Title: Gpr22 (G-protein coupled receptor 22), Mus musculus

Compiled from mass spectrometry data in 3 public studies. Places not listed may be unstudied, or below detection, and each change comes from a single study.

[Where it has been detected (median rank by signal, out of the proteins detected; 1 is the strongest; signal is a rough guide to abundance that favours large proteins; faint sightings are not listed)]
- primary neurons [no. 6300 of 9200 (1 study)]

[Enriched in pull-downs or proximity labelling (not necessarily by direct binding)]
- biotinylated proteins captured from hippocampal CA1 pyramidal neurons of mice | PSD95 intrabody-TurboID vs control TurboID, wild-type mice, 1 month | 2.6x (n=4)
- biotinylated proteins captured from hippocampal CA1 pyramidal neurons of mice | PSD95 intrabody-TurboID vs control TurboID, AppNL-G-F mice, 1 month | 2.3x (n=4)
- biotinylated proteins captured from hippocampal CA1 of mice | PSD95-TurboID in stratum radiatum vs control TurboID | 3.1x (n=4)

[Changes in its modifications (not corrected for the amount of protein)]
- S418 phosphorylation (Q8BZL4): cortex of 4-6 week-old mice | TrkC D240A;D242A knock-in vs wild type | 1.4x higher (n=4)
- S418 phosphorylation (Q8BZL4): hippocampus of 4-week-old mice | TrkC D240A;D242A knock-in vs wild type | 1.4x higher (n=4)
- S418 phosphorylation (Q8BZL4): hippocampus of adult male C57BL/6N mice | pilocarpine-induced status epilepticus vs mock treatment, both 4 h after, diazepam given to both | 1.5x lower (n=4)